Title: 1,3-Bisphosphoglyceric acid

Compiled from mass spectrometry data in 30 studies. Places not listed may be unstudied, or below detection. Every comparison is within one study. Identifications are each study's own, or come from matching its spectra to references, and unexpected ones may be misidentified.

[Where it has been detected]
• blood plasma (Homo sapiens) [2 studies]
• A375 cells (Homo sapiens) [2 studies]
• liver (Mus musculus) [2 studies]
• infected red blood cells (Plasmodium falciparum with Homo sapiens) [2 studies]
• cultured cells (Saccharomyces cerevisiae) [2 studies]
• cultured cells (Escherichia coli) [1 study]
• prostate (Homo sapiens) [1 study]
• blood serum (Homo sapiens) [1 study]
• MIA PaCa-2 cells (Homo sapiens) [1 study]
• A375-VR cells (Homo sapiens) [1 study]
• A-498 cells (Homo sapiens) [1 study]
• UMRC-2 cells (Homo sapiens) [1 study]
• UMRC-6 cells (Homo sapiens) [1 study]
• red blood cells (Homo sapiens) [1 study]
• right atrium (Homo sapiens) [1 study]
• quadriceps muscle (Mus musculus) [1 study]
• colon (Mus musculus) [1 study]
• lung (Mus musculus) [1 study]
• skeletal muscle (upper arm) (Mus musculus) [1 study]
• 4T1 cells (Mus musculus) [1 study]
• hematopoietic stem and progenitor cells (Mus musculus) [1 study]
• tumor-associated myeloid cells (Mus musculus) [1 study]
• blood CD8+ T cells (Mus musculus) [1 study]
• hippocampus (Mus musculus) [1 study]
• peripheral blood mononuclear cells (Mus musculus) [1 study]
• spleen macrophages (Mus musculus) [1 study]
• liver macrophages (Mus musculus) [1 study]
• bone marrow-derived macrophages (Mus musculus) [1 study]
• spleen (Mus musculus) [1 study]
• blood plasma (Mus musculus) [1 study]

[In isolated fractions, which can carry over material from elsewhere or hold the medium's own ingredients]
• cardiac fibroblasts, culture medium (Homo sapiens) [1 study]
• culture medium (Mus musculus) [1 study]

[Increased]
• ranolazine vs no ranolazine in vemurafenib-resistant cells — human A375 melanoma cells — 3.2-fold (n=4)
• indolmycin vs untreated, 78 h after drug administration (second cycle, 34 hpi) — P. falciparum 3D7-infected human erythrocyte cultures — 1.7-fold (n=3)

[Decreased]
• 4 h after SAM withdrawal vs 0 h — SAM1 SAM2 double-knockout Saccharomyces cerevisiae cells (CEN.PK) — 2-fold (n=3)
• 6 h after SAM withdrawal vs 0 h — SAM1 SAM2 double-knockout Saccharomyces cerevisiae cells (CEN.PK) — 3.8-fold (n=3)
• 42 days of cold storage vs 1 day — leukodepleted packed red blood cells from healthy adult donors in ACD-A/AS-3 additive solution, cold-stored — 50-fold (n=6)
• 7 days of cold storage vs 1 day — leukodepleted packed red blood cells from healthy adult donors in ACD-A/AS-3 additive solution, cold-stored — 2.9-fold (n=6)